# PEP1 Type I sorting receptor in Candida albicans

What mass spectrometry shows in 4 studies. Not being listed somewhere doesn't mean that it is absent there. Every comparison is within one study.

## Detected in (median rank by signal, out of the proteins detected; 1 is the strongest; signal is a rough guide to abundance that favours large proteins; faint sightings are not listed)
  cultured cells: no. 1100 of 3600 (3 studies, 790 to 2300)
  bone marrow-derived macrophages (Mus musculus with Candida albicans): no. 2900 of 9300 (1 study)

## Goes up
  Lee medium vs YNB minimal medium — Candida albicans SC5314 cells — 2-fold (n=4)